== Phe-C10:0 ==

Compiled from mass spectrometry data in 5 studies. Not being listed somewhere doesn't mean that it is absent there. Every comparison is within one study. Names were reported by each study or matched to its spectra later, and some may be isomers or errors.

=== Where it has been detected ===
cheese (Bos taurus) — 1 study
cultured cells (Escherichia coli) — 1 study
cultured cells (Pseudomonas aeruginosa) — 1 study
cultured cells (Staphylococcus aureus) — 1 study

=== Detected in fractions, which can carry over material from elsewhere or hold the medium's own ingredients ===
cultured cells, culture medium (Clostridium cadaveris) — 1 study
cultured cells, culture medium (Gardnerella vaginalis) — 1 study
cultured cells, culture medium (Megasphaera sp.) — 1 study